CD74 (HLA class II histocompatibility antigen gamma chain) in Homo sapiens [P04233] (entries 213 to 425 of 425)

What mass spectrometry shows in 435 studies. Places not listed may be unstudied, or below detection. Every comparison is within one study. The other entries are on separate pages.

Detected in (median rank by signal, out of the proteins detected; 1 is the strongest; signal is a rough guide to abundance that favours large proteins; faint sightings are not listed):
• VL-17A cells; rank 3200 of 6100 (1 study)
• PNT1A cells; rank 3000 of 5300 (1 study)
• MOLM-13 cells; rank 3700 of 7600 (2 studies, 2400 to 5000)
• U937 cells; rank 3400 of 6400 (3 studies, 1200 to 4100)
• pericytes (Homo sapiens with Severe acute respiratory syndrome coronavirus 2); rank 3500 of 6500 (1 study)
• pericytes (Homo sapiens with Human immunodeficiency virus 1 with Severe acute respiratory syndrome coronavirus 2); rank 3600 of 6500 (1 study)
• HepAD38 cells; rank 3000 of 4400 (1 study)
• JHOC-5 cells; rank 3200 of 5100 (1 study)
• SET-2 cells; rank 3500 of 5900 (1 study)
• myocardium; rank 3500 of 6000 (1 study)
• osteoblasts; rank 3800 of 7100 (1 study)
• OCI-AML3 cells; rank 3000 of 4300 (1 study)
• gastric cancer cell lines; rank 4000 of 7500 (1 study)
• U1 cells (Homo sapiens with Human immunodeficiency virus 1); rank 3700 of 6400 (1 study)
• pancreatic neuroendocrine neoplasm; rank 3900 of 7000 (1 study)
• SIG-M5 cells; rank 3500 of 5800 (1 study)
• cultured cancer cells; rank 4300 of 8300 (1 study)
• GAMG cells; rank 3900 of 7000 (2 studies, 3500 to 4300)
• SW480 cells; rank 4400 of 8500 (3 studies, 3600 to 5700)
• embryonic stem cells; rank 4500 of 9000 (3 studies, 3200 to 4800)
• colon goblet cells; rank 4000 of 6800 (1 study)
• K562 cells; rank 4400 of 8100 (1 study)
• jejunal enteroids; rank 4000 of 6700 (1 study)
• MFM223 and MDA-MB-231 cells; rank 4100 of 6900 (1 study)
• interventricular septum; rank 3700 of 5400 (1 study)
• renal proximal tubular epithelial cells (Homo sapiens with BK polyomavirus); rank 4000 of 6400 (1 study)
• medulloblastoma; rank 4400 of 7700 (2 studies, 3700 to 5100)
• colon organoids; rank 4300 of 7500 (1 study)
• renal proximal tubular epithelial cells; rank 4000 of 6400 (1 study)
• exocrine pancreas; rank 4200 of 6700 (1 study)
• pericytes; rank 4100 of 6500 (1 study)
• U-87 MG cells; rank 4600 of 7900 (2 studies, 3300 to 5900)
• enteroids; rank 4200 of 6300 (1 study)
• iPSC-derived cardiomyocytes; rank 4200 of 6200 (3 studies, 3100 to 7400)
• kidney tubular epithelial cells; rank 5200 of 9200 (1 study)
• colorectal cancer organoids; rank 4300 of 6200 (1 study)
• mammary xenograft tumor (Homo sapiens with Mus musculus); rank 5000 of 8100 (1 study)
• SK-MEL-2 cells; rank 4500 of 6600 (1 study)
• medulloblastoma tumor; rank 5100 of 8300 (1 study)
• MD55A3 cells; rank 5100 of 7700 (1 study)
• prostate cancer organoids; rank 5000 of 7100 (1 study)
• foreskin fibroblasts; rank 5900 of 9000 (1 study)
• Huh7 cells; rank 6600 of 11000 (1 study)
• lentoid bodies; rank 6000 of 8700 (1 study)
• 1321N1 cells; rank 7600 of 11000 (1 study)

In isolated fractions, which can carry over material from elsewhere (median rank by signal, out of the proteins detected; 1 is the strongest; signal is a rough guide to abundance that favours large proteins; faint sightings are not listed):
• CD138+ myeloma plasma cells, cell surface; rank 3 of 330 (1 study)
• P493-6 cells, membranes; rank 39 of 2700 (1 study)
• TOM-1 cells, cell surface; rank 69 of 2300 (1 study)
• activated naive B cells, membranes; rank 28 of 290 (1 study)
• L363 cells, cell surface; rank 99 of 3000 (1 study)
• SUP-B15 cells, cell surface; rank 96 of 2300 (1 study)
• B-ALL cell lines, cell surface; rank 73 of 750 (1 study)
• EBV B lymphoblastoid cells, cell surface; rank 140 of 2700 (1 study)
• myeloma cell lines, cell surface; rank 81 of 850 (1 study)
• BV-173 cells, cell surface; rank 140 of 2500 (1 study)
• B cells, cell surface; rank 57 of 380 (1 study)
• BJAB cells, cell surface; rank 97 of 940 (1 study)
• RPMI 8226 cells, cell surface; rank 180 of 2900 (2 studies, 99 to 250)
• B cells, cell surface (Homo sapiens with Human gammaherpesvirus 4); rank 69 of 410 (1 study)
• SEM cells, cell surface; rank 170 of 2400 (1 study)
• BEL-1 cells, cell surface; rank 180 of 2300 (1 study)
• SU-DHL-5 cells, chromatin; rank 240 of 3400 (1 study)
• AMO-1 cells, cell surface; rank 220 of 2600 (3 studies, 210 to 310)
• ARH-77 cells, cell surface; rank 240 of 2500 (1 study)
• activated naive B cells, organelles; rank 110 of 470 (1 study)
• MM.1S cells, cell surface; rank 300 of 2900 (1 study)
• KOPN-8 cells, cell surface; rank 280 of 2100 (1 study)
• plasma cells, cell surface; rank 390 of 3500 (1 study)
• REH cells, cell surface; rank 340 of 2300 (1 study)
• appendix, lysosome-enriched fraction; rank 340 of 2100 (1 study)
• metastatic melanoma tissue, extracellular vesicles; rank 670 of 6000 (1 study)
• RS4;11 cells, cell surface; rank 460 of 2600 (1 study)
• BLaER1 cells, chromatin; rank 680 of 4800 (1 study)
• lung, soluble fraction; rank 520 of 2300 (1 study)
• C91/PL cells, virions (Homo sapiens with Human T-lymphotropic virus 1); rank 550 of 2100 (1 study)

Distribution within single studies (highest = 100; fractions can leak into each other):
• haematopoietic and lymphoid cancer cell lines 100, skin cancer cell lines 23, kidney cancer cell lines 22, liver cancer cell lines 22, down to pleura cancer cell lines 6
• HCC70 cells 100, HCC1937 cells 47, HCC1569 cells 22, HCC1187 cells 18, down to LCC2 cells 16
• induced pluripotent stem cells 100, embryoid bodies 42, foreskin fibroblasts 9
• embryonic stem cells 100, embryoid bodies 82, foreskin fibroblasts 58
• TOM-1 cells cell surface 100, SUP-B15 cells cell surface 53, EBV B lymphoblastoid cells cell surface 31, SEM cells cell surface 31, down to RS4;11 cells cell surface 6
• SD-1 cells 100, MM1 cells 25, ME-1 cells 23, OCI-AML5 cells 20, down to PLB-985 cells 1
• A375 cells 100, RPMI-7951 cells 20, SK-MEL-3 cells 9, SH-4 cells 3, down to SK-MEL-1 cells 1
• COG-LL-355h cells 100, COG-LL-356h cells 99, 380 cells 92, RCH-ACV cells 90, down to A3 cells 9
• SU.86.86 cells 100, KYSE-270 cells 55, TT cells 2
• stromal vascular fraction 100, white adipose tissue 20
• SNU-387 cells 100, HepG2 cells 80, HuH-6 cells 40, Hep3B cells 23
• SK-MEL-147 cells 100, SK-MEL-2 cells 27, A431 cells 19
• SW1990 cells 100, Panc 10.05 cells 19
• HepG2 cells 100, GAMG cells 51, MCF7 cells 10, A549 cells 4, down to LNCaP cells 2
• SNU-387 cells 100, HepG2 cells 81, Huh-6 cells 41, Hep3B cells 23
• CaOV3 cells 100, JHOC-5 cells 48, NIH:OVCAR-3 cells 28
• gastric tumor tissue immune cells 100, gastric tumor tissue 38, gastric tumor stroma 34
• MDA-MB-231 cells 100, MCF10A cells 5, BT-549 cells 3

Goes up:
• CR-1-31-B (10 nM, 36 h) vs DMSO [human A375 melanoma cells]: 2.8x (n=4)
• BRAF-inhibitor-resistant A375R vs parental A375, both DMSO-treated [BRAF-inhibitor-resistant human A375R melanoma cells selected with PLX4032 vs human A375 melanoma cells]: 1.6x (n=4)
• nsp15 H235A EndoU mutant vs wild-type SARS-CoV-2 (72 h) [human stem cell-derived lung alveolar type II epithelial cells]: 3.1x (n=3)
• Crohn's disease affected area vs control [ascending colon biopsies from pediatric patients]: 2.6x (n=32)
• ulcerative colitis affected area vs control [ascending colon biopsies from pediatric patients]: 2.5x (n=30)
• SARS-CoV-2 infection vs mock [primary human brain astrocytes cultured from healthy cortical tissue]: 3.1x (n=3)
• HIV-1 and SARS-CoV-2 co-infection vs mock [primary human brain astrocytes cultured from healthy cortical tissue]: 3.9x (n=3)
• chronic granulomatous disease vs healthy [purified blood neutrophil granulocytes from humans]: 3.5x (n=5)
• COVID-19 patients vs healthy controls [high-abundance-protein-depleted serum from adult humans]: 1.3x (n=7)
• interferon gamma vs untreated [cultured human brain endothelial cells]: quantified only in Brain IFNγ (n=3)
• TNFa-mix vs untreated [human Caco-2 cells]: 5.2x (n=6)
• ancestral SARS-CoV-2 (7 days) vs UV-inactivated ancestral virus [human Calu-3 lung adenocarcinoma cells]: 1.8x (n=3)
• ancestral SARS-CoV-2 (7 days) vs not infected [human Calu-3 lung adenocarcinoma cells]: 1.9x (n=3)
• alpha variant SARS-CoV-2 (7 days) vs not infected [human Calu-3 lung adenocarcinoma cells]: 1.6x (n=3)
• interferon gamma vs untreated [cultured human cardiac endothelial cells]: quantified only in Cardiac IFNγ (n=3)
• colon tumour vs non-tumour mucosa [extracellular vesicles isolated from the interstitium of human colon tissue]: 1.6x (n=10)
• inflamed Crohn's disease vs non-IBD control [colon mucosa from surgical resections of humans]: 2x (n=8)
• FBL knockdown vs scrambled control, 96 h [cultured human cells]: 2.1x (n=3)
• toxic epidermal necrolysis vs healthy skin [pan-cytokeratin-positive keratinocytes laser-microdissected from FFPE skin biopsies of people]: 3.1x (n=5)
• eosinophilic esophagitis vs healthy control [esophageal epithelial biopsies from adults]: 1.9x (n=10)
• non-peripartum cardiomyopathy vs healthy donors [left ventricular myocardium of adult women]: 1.4x (n=4)
• venetoclax-azacitidine resistant subline vs parental [human HL-60 acute myeloid leukemia cells]: quantified only in resistant (n=4)
• 10 mM FAC vs untreated [human Huh7 hepatoma cells]: 1.6x (n=4)
• interferon gamma vs untreated [cultured human umbilical vein endothelial cells]: quantified only in HUVEC IFNγ (n=3)
• iPSC 201B7 vs parental dermal fibroblasts [human induced pluripotent stem cells 201B7 vs human dermal fibroblasts HDF1388 in culture]: 3x (n=3)
• aneurysm tissue without thrombus vs control aorta [infrarenal abdominal aorta tissue from human adults]: 13x (n=5)
• apical-out suspension culture vs Matrigel culture, both in differentiation medium for 6 days [human jejunal enteroids derived from adult stem cells]: 9.1x (n=4)
• erdafitinib-resistant vs parental [human JMSU1 bladder cancer cells]: 1.9x (n=3)
• pitavastatin (24 h) vs DMSO, in BRAF-inhibitor resistant cells [human K029A melanoma cells]: 1.9x (n=3)
• chronic BRAF-inhibitor resistant vs parental, both DMSO-treated [human K029A melanoma cells]: 19x (n=3)
• pitavastatin (24 h) vs DMSO, in LacZ-expressing cells [chronically BRAF-inhibitor adapted human K029A melanoma cells]: 1.9x (n=3)
• interferon gamma vs untreated [cultured human kidney endothelial cells]: quantified only in Kidney IFNγ (n=3)
• lymphocyte-rich hepatocellular carcinoma vs adjacent normal tissue [formalin-fixed paraffin-embedded liver tissue from patients with hepatocellular carcinoma]: 3.8x (n=13)
• hepatocellular carcinoma tumor vs adjacent non-tumorous liver [immune cell-depleted cell pellets (tumor, hepatocyte and stromal cells) from liver tissue of patients with hepatocellular carcinoma]: 1.9x (n=29)
• autoimmune hepatitis vs metabolic dysfunction-associated steatotic liver disease [liver tissue of adults]: 2.5x (n=15)
• interferon gamma vs untreated [cultured human liver endothelial cells]: quantified only in Liver IFNγ (n=3)
• fibrotic uninvolved airways vs non-fibrotic control airways [airway cells laser-microdissected from human lung tissue sections]: 1.7x (n=6)
• fibrotic honeycomb airways vs non-fibrotic control airways [airway cells laser-microdissected from human lung tissue sections]: 2x (n=6)
• interferon gamma vs untreated [cultured human lung endothelial cells]: quantified only in Lung IFNγ (n=3)
• M1 macrophages vs monocytes [monocyte-derived myeloid cells from healthy human blood donors vs monocytes from healthy human blood donors]: 2.8x (n=3)
• M2 macrophages vs monocytes [monocyte-derived myeloid cells from healthy human blood donors vs monocytes from healthy human blood donors]: 2.6x (n=3)
• palbociclib (7 days) vs DMSO, in serum-containing medium [human MDA-MB-231 breast cancer cells]: 2.1x (n=2)
• palbociclib (7 days) vs DMSO, serum-free medium for the last 24 h [human MDA-MB-231 breast cancer cells]: 1.9x (n=3)
• MDA-MB-231 triple-negative breast cancer cells vs non-tumorigenic MCF-10A cells [human MDA-MB-231 breast cancer cells vs human MCF-10A breast epithelial cells]: 22x (n=9)
• wild-type COX4I1 cDNA vs empty vector [mitochondria isolated from COX4I1-knockout human MOLM-13 leukemia cells]: 1.8x (n=3)
• IFN-γ (24 h) vs no IFN-γ, both with negative control siRNA [human NCI-H1944 lung adenocarcinoma cells]: 3.5x (n=3)
• IFN-γ (48 h) vs no IFN-γ, both with negative control siRNA [human NCI-H1944 lung adenocarcinoma cells]: 4.3x (n=3)
• IFN-γ (24 h) vs no IFN-γ, both with PTP4A1 siRNA [human NCI-H1944 lung adenocarcinoma cells]: 5x (n=3)
• IFN-γ (48 h) vs no IFN-γ, both with PTP4A1 siRNA [human NCI-H1944 lung adenocarcinoma cells]: 7x (n=3)
• EZH2 inhibitor vs DMSO [human OCI-Ly18 diffuse large B cell lymphoma cells]: 2x (n=4)
• EZH2 inhibitor vs DMSO [human OCI-Ly8 diffuse large B cell lymphoma cells]: 1.6x (n=4)
• DOT1L inhibitor plus EZH2 inhibitor vs DMSO [human OCI-Ly8 diffuse large B cell lymphoma cells]: 1.9x (n=4)
• 500 nM brequinar (7 days) vs DMSO [human PaTu-8902 pancreatic cancer cells]: 2x (n=3)
• CDS2 knockout vs control sgRNA [human SK-MEL-2 melanoma cells]: 2.4x (n=4)
• IFNγ priming vs no priming, both infected with EPEC-0 for 2 h [human SNU-C5 colorectal cancer cells]: 12x (n=2)
• IFNγ priming vs no priming, both infected with EPEC-1 for 2 h [human SNU-C5 colorectal cancer cells]: 10x (n=2)
• EZH2 inhibitor vs DMSO [human SU-DHL-6 diffuse large B cell lymphoma cells]: 1.8x (n=4)
• DOT1L inhibitor plus EZH2 inhibitor vs DMSO [human SU-DHL-6 diffuse large B cell lymphoma cells]: 1.9x (n=4)
• LPS + IFNγ (48 h) vs PBS control [PMA-differentiated human THP-1 macrophages]: 9.6x (n=4)
• M1-like polarization (IFN-gamma + LPS) vs M0 macrophages [PMA-differentiated human THP-1 macrophages]: 15x (n=3)
• M2-like polarization (IL-4 + IL-13) vs M0 macrophages [PMA-differentiated human THP-1 macrophages]: 2.5x (n=3)
• IFN-γ (24 h) vs untreated control at 24 h [human U-2 OS osteosarcoma cells]: quantified only in IFN-γ 24 h (n=3)

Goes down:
• BRAF inhibitor-resistant vs sensitive A375 cells [human A375 melanoma cells]: 2.9x (n=3)
• CR-1-31-B (10 nM, 36 h) vs DMSO [BRAF-inhibitor-resistant human A375R melanoma cells selected with PLX4032]: 1.5x (n=4)
• adrenocortical tumour vs normal adrenal tissue [adrenal gland tissue from children]: 1.8x (n=32)
• EBV infection (4 days) vs uninfected [primary B cells isolated from human peripheral blood and cultured]: 2.1x (n=3)
• EBV infection (7 days) vs uninfected [primary B cells isolated from human peripheral blood and cultured]: 2.1x (n=3)
• EBV infection (14 days) vs uninfected [primary B cells isolated from human peripheral blood and cultured]: 1.8x (n=3)
• 24 h after induction vs uninduced, both DMSO vehicle [chromatin fraction of human BLaER1 cells]: 2.3x (n=3)
• 3D culture vs 2D culture [human C3A hepatocellular carcinoma cells]: 2x (n=3)
• SARS-CoV-2 infection (24 h) vs mock [human Calu-3 cells]: 2.2x (n=3)
• 12 h after BCR stimulation vs before stimulation [primary chronic lymphocytic leukemia B cells from peripheral blood of patients, cultured ex vivo]: 1.8x (n=6)
• cortical organoids (IDMA medium) vs undifferentiated iPSCs [10-week cortical organoids differentiated from human induced pluripotent stem cells vs human induced pluripotent stem cells (UCLiOO017-A-1 line)]: quantified only in iPSC (n=3)
• conversion into adipocyte-like cells vs non-converted fibroblasts [normal human dermal fibroblasts cultured in vitro]: quantified only in Fibroblasts (n=6)
• embryoid bodies vs iPSCs [embryoid bodies differentiated from human hi12 iPSCs vs human hi12 induced pluripotent stem cells]: 2.4x (n=3)
• PNPLA3-I148M vs wild-type PNPLA3, both treated with oleic acid for 16 h [human Hep3B hepatoma cells with endogenous PNPLA3 (HiBiT-tagged)]: 1.3x (n=8)
• NCGC-6782 (1 µM, 24 h) vs DMSO [human HT-1080 cells]: 2.5x (n=4)
• day 1 vs day 0 of neuronal differentiation [H9 human embryonic stem cells differentiating into induced neurons by NGN2 induction]: 1.7x (n=2)
• day 2 vs day 0 of neuronal differentiation [H9 human embryonic stem cells differentiating into induced neurons by NGN2 induction]: 5.7x (n=2)
• day 4 vs day 0 of neuronal differentiation [H9 human embryonic stem cells differentiating into induced neurons by NGN2 induction]: 23x (n=2)
• day 6 vs day 0 of neuronal differentiation [H9 human embryonic stem cells differentiating into induced neurons by NGN2 induction]: 23x (n=2); this study has 3 more such comparisons
• day 60 vs day 5 of maturation, wild type [human iPSC-derived cardiomyocytes]: quantified only in WT day 5 (n=3)
• iPSC-derived endothelial cells (day 21) vs undifferentiated iPSCs [human iPSC-derived endothelial cells vs human induced pluripotent stem cells]: quantified only in iPSC (n=3)
• day 7 of neuronal differentiation vs undifferentiated iPSCs [human KOLF2.1J iPSCs differentiated into neurons in culture]: quantified only in day 0 (n=5)
• day 10 of neuronal differentiation vs undifferentiated iPSCs [human KOLF2.1J iPSCs differentiated into neurons in culture]: quantified only in day 0 (n=5)
• day 14 of neuronal differentiation vs undifferentiated iPSCs [human KOLF2.1J iPSCs differentiated into neurons in culture]: quantified only in day 0 (n=5)
• day 21 of neuronal differentiation vs undifferentiated iPSCs [human KOLF2.1J iPSCs differentiated into neurons in culture]: quantified only in day 0 (n=5)
• day 28 of neuronal differentiation vs undifferentiated iPSCs [human KOLF2.1J iPSCs differentiated into neurons in culture]: quantified only in day 0 (n=5)
• RNF19B activation vs non-targeting control, both after CTL019 CAR-T cells [human JeKo-1 mantle cell lymphoma cells with CRISPR activation]: 1.7x (n=3)
• CTL019 CAR-T cells (3 days) vs no CAR-T cells, non-targeting control [human JeKo-1 mantle cell lymphoma cells with CRISPR activation]: 1.7x (n=3)
• pitavastatin plus GGPP vs pitavastatin alone, in BRAF-inhibitor resistant cells [human K029A melanoma cells]: 2.2x (n=3)
• triciribine (24 h) vs DMSO (24 h) [human KASUMI-10 acute lymphoblastic leukemia cells]: 1.3x (n=4)
• lung tumor vs normal tumor-adjacent tissue [lung tissue of non-small cell lung cancer patients]: 1.5x (n=25)
• squamous cell carcinoma vs adenocarcinoma [early-stage non-small cell lung cancer tumours]: 1.3x (n=32)
• large cell neuroendocrine carcinoma vs adenocarcinoma [early-stage non-small cell lung cancer tumours]: 1.4x (n=10)
• squamous cell carcinoma vs adenocarcinoma [primary non-small cell lung tumours from patients]: 2.3x (n=24)
• Melbourne Medium vs conventional DMEM, both in 2D culture [human MDA-MB-231 breast cancer cells]: 2.2x (n=4)
• BMH-21 (18 h) vs untreated [human MDA-MB-231 breast cancer cells]: 1.5x (n=5)
• CAF-induced MDSC vs immature dendritic cells [monocyte-derived myeloid cells from healthy human blood donors]: 6.3x (n=3)
• synovial sarcoma vs undifferentiated pleomorphic sarcoma [formalin-fixed paraffin-embedded soft tissue sarcoma tumours from patients]: 1.7x (n=8)
• periprosthetic joint infection vs non-infectious arthroplasty failure [sonicate fluid from arthroplasty components removed at revision surgery from people]: 2.5x (n=24)
• chronic vs acute stimulation at day 6 [in vitro stimulated primary human T cells]: 2x (n=3)
• chronic vs acute stimulation at day 8 [in vitro stimulated primary human T cells]: 2x (n=3)
• PMA-differentiated M0 macrophages vs undifferentiated THP-1 monocytes [PMA-differentiated human THP-1 macrophages vs human THP-1 cells]: 2.3x (n=3)
• fucoidan (50 µg/ml) vs no fucoidan, both M1-like polarized [PMA-differentiated human THP-1 macrophages]: 1.9x (n=3)
• DON vs untreated [human U937 promonocytic cells]: 1.3x (n=3)
• 100 mM ethanol for 48 h vs untreated [human VL-17A cells (HepG2 derivative overexpressing alcohol dehydrogenase and CYP2E1)]: 1.6x (n=5)

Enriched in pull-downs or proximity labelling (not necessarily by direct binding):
• CD47 pull-down vs control vector [anti-HA pull-downs from human glioblastoma cells]: 3.5x (n=3)
• ZDHHC20(Y181G) vs wild-type ZDHHC20, both labelled with 18-Bz probe [probe-labelled, click-enriched proteins from human MDA-MB-231 cells overexpressing ZDHHC20]: quantified only in Y181G mutant (n=4)
• surface biotinylation pull-down vs non-biotinylated control [KMT2A-rearranged B-cell precursor acute lymphoblastic leukemia patient-derived xenograft cells isolated from spleens of NSG mice]: 3.2x (n=11)

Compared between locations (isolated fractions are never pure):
• isolated cerebral vessels vs bulk cortical tissue [cortical brain tissue of healthy adult humans]: 8.4x higher (n=4)
• FOXJ1-positive vs FOXJ1-negative epithelium [laser-microdissected epithelial cells from human fallopian tube lesions and high-grade serous carcinoma]: 2.3x lower (n=25)
• fibroblastic focus vs adjacent alveoli [Homo sapiens]: 3.2x lower (n=6)
• fibroblasts vs iPSCs [Homo sapiens]: 11x lower (n=3)
• foreskin fibroblasts vs H9 embryonic stem cells [Homo sapiens]: 1.7x lower (n=3)
• HepG2 cells vs PH5CH hepatocytes [Homo sapiens]: quantified only in HepG2 (n=3)
• HUVECs vs iPSCs [Homo sapiens]: quantified only in iPSC (n=3)
• KURAMOCHI vs CAOV3 cells [Homo sapiens]: quantified only in CAOV3 (n=6)
• RS4;11 B-ALL cells vs EBV B lymphoblastoid cells [Homo sapiens cell surface]: 4.5x lower (n=3)
• whole adipose tissue vs stromal vascular fraction [Homo sapiens]: 4.8x lower (n=7)